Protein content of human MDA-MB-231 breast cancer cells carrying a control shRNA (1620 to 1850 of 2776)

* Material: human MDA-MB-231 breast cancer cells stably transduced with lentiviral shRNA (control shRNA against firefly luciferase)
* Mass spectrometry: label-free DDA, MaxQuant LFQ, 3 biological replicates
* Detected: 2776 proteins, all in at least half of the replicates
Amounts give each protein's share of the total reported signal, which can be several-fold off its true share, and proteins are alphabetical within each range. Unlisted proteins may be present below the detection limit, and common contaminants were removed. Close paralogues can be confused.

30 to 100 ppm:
gene	protein_name
AASDHPPT	L-aminoadipate-semialdehyde dehydrogenase-phosphopantetheinyl transferase
AASS	Alpha-aminoadipic semialdehyde synthase, mitochondrial
ACBD3	Golgi resident protein GCP60
ACTR1B	Beta-centractin
ADAM10	Disintegrin and metalloproteinase domain-containing protein 10
ADGRF5	Adhesion G protein-coupled receptor F5
ADI1	Acireductone dioxygenase
AGK	Acylglycerol kinase, mitochondrial
AHCYL1/AHCYL2	S-adenosylhomocysteine hydrolase-like protein 1
AK3	GTP:AMP phosphotransferase AK3, mitochondrial
AKAP8L	A-kinase anchor protein 8-like
ALDH3A2	Aldehyde dehydrogenase family 3 member A2
ALPP/ALPG	Alkaline phosphatase, placental type
ANTXR2	Anthrax toxin receptor 2
AP1B1	AP-1 complex subunit beta-1
ARFGAP1	ADP-ribosylation factor GTPase-activating protein 1
ARGLU1	Arginine and glutamate-rich protein 1
ARHGDIB	Rho GDP-dissociation inhibitor 2
ARID1A	AT-rich interactive domain-containing protein 1A
ARL1	ADP-ribosylation factor-like protein 1
ATP5MF	ATP synthase F(0) complex subunit f, mitochondrial
BCL2L1	Bcl-2-like protein 1
BLMH	Bleomycin hydrolase
BOP1	Ribosome biogenesis protein BOP1
BTF3L4	Transcription factor BTF3 homolog 4
CAPZA2	F-actin-capping protein subunit alpha-2
CBR3	Carbonyl reductase [NADPH] 3
CEP170	Centrosomal protein of 170 kDa
CFL2	Cofilin-2
CHAMP1	Chromosome alignment-maintaining phosphoprotein 1
CIAO2B	Cytosolic iron-sulfur assembly component 2B
CIRBP	Cold-inducible RNA-binding protein
CLASP1	CLIP-associating protein 1
CLIP1	CAP-Gly domain-containing linker protein 1
CNOT1	CCR4-NOT transcription complex subunit 1
CNPY3	Protein canopy homolog 3
COX20	Cytochrome c oxidase assembly protein COX20, mitochondrial
COX6B1	Cytochrome c oxidase subunit 6B1
CPD	Carboxypeptidase D
CPSF1	Cleavage and polyadenylation specificity factor subunit 1
CPSF2	Cleavage and polyadenylation specificity factor subunit 2
CPT2	Carnitine O-palmitoyltransferase 2, mitochondrial
CRK	Adapter molecule crk
CRKL	Crk-like protein
CRYZ	Quinone oxidoreductase
CTBP1	C-terminal-binding protein 1
CTR9	RNA polymerase-associated protein CTR9 homolog
CTSA	Lysosomal protective protein
CUL2	Cullin-2
CYP51A1	Lanosterol 14-alpha demethylase
DBNL	Drebrin-like protein
DDX10	Probable ATP-dependent RNA helicase DDX10
DENR	Density-regulated protein
DHCR7	7-dehydrocholesterol reductase
DHX16	Pre-mRNA-splicing factor ATP-dependent RNA helicase DHX16
DNAJC10	DnaJ homolog subfamily C member 10
DOCK7	Dedicator of cytokinesis protein 7
DRG1	Developmentally-regulated GTP-binding protein 1
EBP	3-beta-hydroxysteroid-Delta(8),Delta(7)-isomerase
EMC2	ER membrane protein complex subunit 2
EMG1	Ribosomal RNA small subunit methyltransferase NEP1
ENSA	Alpha-endosulfine
EPS15L1	Epidermal growth factor receptor substrate 15-like 1
EXOSC3	Exosome complex component RRP40
EXOSC4	Exosome complex component RRP41
EXOSC8	Exosome complex component RRP43
FAF2	FAS-associated factor 2
FAM136A	Protein FAM136A
FAM162A	Protein FAM162A
FAM98A	Protein FAM98A
FERMT2	Fermitin family homolog 2
GBF1	Golgi-specific brefeldin A-resistance guanine nucleotide exchange factor 1
GFM1	Elongation factor G, mitochondrial
GFUS	GDP-L-fucose synthase
GNL2	Nucleolar GTP-binding protein 2
GOLGB1	Golgin subfamily B member 1
GRHPR	Glyoxylate reductase/hydroxypyruvate reductase
GRID2	Glutamate receptor ionotropic, delta-2
GSDME	Gasdermin-E
GSTM1/GSTM4	Glutathione S-transferase Mu 1
HDAC1	Histone deacetylase 1
HEXIM1	Protein HEXIM1
HIBCH	3-hydroxyisobutyryl-CoA hydrolase, mitochondrial
HYPK	Huntingtin-interacting protein K
IFIT3	Interferon-induced protein with tetratricopeptide repeats 3
IGF2BP2	Insulin-like growth factor 2 mRNA-binding protein 2
IMPA1	Inositol monophosphatase 1
INF2	Inverted formin-2
IQGAP3	Ras GTPase-activating-like protein IQGAP3
IRF2BP2	Interferon regulatory factor 2-binding protein 2
IRGQ	Immunity-related GTPase family Q protein
IST1	IST1 homolog
ITGB4	Integrin beta-4
KIF23	Kinesin-like protein KIF23
KIF2C	Kinesin-like protein KIF2C
KPNA3	Importin subunit alpha-4
LAMTOR1	Ragulator complex protein LAMTOR1
LARP1	La-related protein 1
LARP4B	La-related protein 4B
LIG1	DNA ligase 1
MAP7D3	MAP7 domain-containing protein 3
MAPK14	Mitogen-activated protein kinase 14
MARCKSL1	MARCKS-related protein
MEAK7	MTOR-associated protein MEAK7
MFAP1	Microfibrillar-associated protein 1
MMS19	MMS19 nucleotide excision repair protein homolog
MPDU1	Mannose-P-dolichol utilization defect 1 protein
MPHOSPH10	U3 small nucleolar ribonucleoprotein protein MPP10
MRPL1	Large ribosomal subunit protein uL1m
MRPL11	Large ribosomal subunit protein uL11m
MRPL37	Large ribosomal subunit protein mL37
MRPS34	Small ribosomal subunit protein mS34
MRPS9	Small ribosomal subunit protein uS9m
MTHFD1L	Monofunctional C1-tetrahydrofolate synthase, mitochondrial
MYCBP	c-Myc-binding protein
MYG1	MYG1 exonuclease
NAGK	N-acetyl-D-glucosamine kinase
NCBP1	Nuclear cap-binding protein subunit 1
NCLN	BOS complex subunit NCLN
NDC1	Nucleoporin NDC1
NDUFAF2	NADH dehydrogenase [ubiquinone] 1 alpha subcomplex assembly factor 2
NDUFB4	NADH dehydrogenase [ubiquinone] 1 beta subcomplex subunit 4
NDUFS6	NADH dehydrogenase [ubiquinone] iron-sulfur protein 6, mitochondrial
NELFA	Negative elongation factor A
NELFCD	Negative elongation factor C/D
NENF	Neudesin
NKRF	NF-kappa-B-repressing factor
NRDC	Nardilysin
NSDHL	Sterol-4-alpha-carboxylate 3-dehydrogenase, decarboxylating
NUP107	Nuclear pore complex protein Nup107
NUP188	Nucleoporin NUP188
OGA	Protein O-GlcNAcase
OXA1L	Mitochondrial inner membrane protein OXA1L
PAF1	RNA polymerase II-associated factor 1 homolog
PAGE5	P antigen family member 5
PAIP1	Polyadenylate-binding protein-interacting protein 1
PARVA	Alpha-parvin
PDAP1	28 kDa heat- and acid-stable phosphoprotein
PKP2	Plakophilin-2
PLS1	Plastin-1
PML	Protein PML
PMPCB	Mitochondrial-processing peptidase subunit beta
POLD1	DNA polymerase delta catalytic subunit
POLR1A	DNA-directed RNA polymerase I subunit RPA1
POLR2A	DNA-directed RNA polymerase II subunit RPB1
POLR2E	DNA-directed RNA polymerases I, II, and III subunit RPABC1
PPP1R13L	RelA-associated inhibitor
PPP4R2	Serine/threonine-protein phosphatase 4 regulatory subunit 2
PPT1	Palmitoyl-protein thioesterase 1
PQBP1	Polyglutamine-binding protein 1
PRKACA	cAMP-dependent protein kinase catalytic subunit alpha
PRPF38B	Pre-mRNA-splicing factor 38B
PRPS1	Ribose-phosphate pyrophosphokinase 1
PRPSAP2	Phosphoribosyl pyrophosphate synthase-associated protein 2
PSIP1	PC4 and SFRS1-interacting protein
PSMG1	Proteasome assembly chaperone 1
PTK7	Inactive tyrosine-protein kinase 7
PTPN11	Tyrosine-protein phosphatase non-receptor type 11
RAB11FIP1	Rab11 family-interacting protein 1
RAB27A	Ras-related protein Rab-27A
RAB34	Ras-related protein Rab-34
RAD50	DNA repair protein RAD50
RAE1	mRNA export factor RAE1
RAPH1	Ras-associated and pleckstrin homology domains-containing protein 1
RBM28	RNA-binding protein 28
RBM42	RNA-binding protein 42
RBMXL1	RNA binding motif protein, X-linked-like-1
RCN2	Reticulocalbin-2
RNF20	E3 ubiquitin-protein ligase BRE1A
RNF40	E3 ubiquitin-protein ligase BRE1B
RNMT	mRNA cap guanine-N(7) methyltransferase
RO60	RNA-binding protein RO60
RRM2	Ribonucleoside-diphosphate reductase subunit M2
RSU1	Ras suppressor protein 1
SAP18	Histone deacetylase complex subunit SAP18
SEC23IP	SEC23-interacting protein
SEC31A	Protein transport protein Sec31A
SEPHS1	Selenide, water dikinase 1
SF3B4	Splicing factor 3B subunit 4
SIN3A	Paired amphipathic helix protein Sin3a
SLC25A13	Electrogenic aspartate/glutamate antiporter SLC25A13, mitochondrial
SLC25A22	Mitochondrial glutamate carrier 1
SLC4A1AP	Kanadaptin
SLTM	SAFB-like transcription modulator
SMARCE1	SWI/SNF-related matrix-associated actin-dependent regulator of chromatin subfamily E member 1
SNAP23	Synaptosomal-associated protein 23
SORD	Sorbitol dehydrogenase
SPR	Sepiapterin reductase
STK10	Serine/threonine-protein kinase 10
STX12	Syntaxin-12
STXBP3	Syntaxin-binding protein 3
SYNE2	Nesprin-2
SYNGR2	Synaptogyrin-2
TACC1	Transforming acidic coiled-coil-containing protein 1
TACSTD2	Tumor-associated calcium signal transducer 2
TAF15	TATA-binding protein-associated factor 2N
TFB2M	Dimethyladenosine transferase 2, mitochondrial
TFG	Protein TFG
THEM6	Protein THEM6
THOC1	THO complex subunit 1
THOC3	THO complex subunit 3
THOC5	THO complex subunit 5
TIMM50	Mitochondrial import inner membrane translocase subunit TIM50
TM9SF4	Transmembrane 9 superfamily member 4
TMED1	Transmembrane emp24 domain-containing protein 1
TNKS1BP1	182 kDa tankyrase-1-binding protein
TNPO2	Transportin-2
TOP2B	DNA topoisomerase 2-beta
TP53BP1	TP53-binding protein 1
TPD52	Tumor protein D52
TRA2A	Transformer-2 protein homolog alpha
TRMT112	Multifunctional methyltransferase subunit TRM112-like protein
TSG101	Tumor susceptibility gene 101 protein
TUBA4A	Tubulin alpha-4A chain
TUBB3	Tubulin beta-3 chain
TWF1	Twinfilin-1
UBA2	SUMO-activating enzyme subunit 2
UBE2G2	Ubiquitin-conjugating enzyme E2 G2
UBE2L3/UBE2L5	Ubiquitin-conjugating enzyme E2 L3
UCHL5	Ubiquitin carboxyl-terminal hydrolase isozyme L5
UFD1	Ubiquitin recognition factor in ER-associated degradation protein 1
UQCR10	Cytochrome b-c1 complex subunit 9
USP9X	Ubiquitin carboxyl-terminal hydrolase 9X
VPS28	Vacuolar protein sorting-associated protein 28 homolog
VPS29	Vacuolar protein sorting-associated protein 29
WDR3	WD repeat-containing protein 3
WDR43	WD repeat-containing protein 43
WDR5	WD repeat-containing protein 5
YIPF3	Protein YIPF3
YME1L1	ATP-dependent zinc metalloprotease YME1L1
YTHDF2	YTH domain-containing family protein 2